**Plasmodium falciparum Stevor (PF3D7_1040200)**

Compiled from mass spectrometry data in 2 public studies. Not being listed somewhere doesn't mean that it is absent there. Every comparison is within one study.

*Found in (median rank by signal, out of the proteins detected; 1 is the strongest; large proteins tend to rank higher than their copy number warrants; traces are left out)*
  asexual blood stage (Plasmodium falciparum with Homo sapiens): rank 1100 of 5900 (1 study)
  gametocytes: rank 2700 of 4700 (1 study)

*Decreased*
  DPL deletion vs wild type, day 6, in Plasmodium falciparum IGP2 gametocytes in cultured human red blood cells: 3.9× (n=4)